## MSMEG_3419 Ferritin-like domain-containing protein, Mycolicibacterium smegmatis

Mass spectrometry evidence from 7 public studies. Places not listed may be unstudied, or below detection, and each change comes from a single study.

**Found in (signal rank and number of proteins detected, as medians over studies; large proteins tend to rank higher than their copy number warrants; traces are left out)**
cultured cells  #890 of 2800 (7 studies, 110 to 1700)

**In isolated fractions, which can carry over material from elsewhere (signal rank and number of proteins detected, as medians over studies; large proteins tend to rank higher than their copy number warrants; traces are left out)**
cultured cells, ribosomes  #780 of 3100 (1 study)

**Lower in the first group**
zinc-limited vs zinc-replete medium — Mycolicibacterium smegmatis mc2155 wild-type cultures — quantified only in WT zinc-replete (n=3)